# Methyltransferase domain-containing protein (PA1216) in Pseudomonas aeruginosa [Q9I4C2]

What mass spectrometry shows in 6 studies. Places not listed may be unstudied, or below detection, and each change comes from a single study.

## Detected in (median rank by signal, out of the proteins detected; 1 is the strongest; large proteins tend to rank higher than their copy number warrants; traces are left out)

- cultured cells; no. 1300 of 3800 (5 studies, 180 to 2100)
- cultured cells (Pseudomonas aeruginosa with Pseudomonas phage phiKZ); no. 1800 of 3000 (2 studies, 1500 to 2100)

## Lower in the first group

- Pseudomonas aeruginosa cultured in LB medium to early stationary phase | oxaborole-resistant mutant 5 vs wild type | 2.5× (n=4)
- Pseudomonas aeruginosa cultured in LB medium to early stationary phase | oxaborole-resistant mutant 7 vs wild type | 2.7× (n=4)
- Pseudomonas aeruginosa cultured in LB medium to early stationary phase | oxaborole-resistant mutant 10 vs wild type | 3.2× (n=4)
- Pseudomonas aeruginosa cultured in LB medium to early stationary phase | oxaborole-resistant mutant 11 vs wild type | 3.8× (n=4)
- Pseudomonas aeruginosa PAO1 cells | 10 µM D3 vs DMSO | 1.6× (n=4)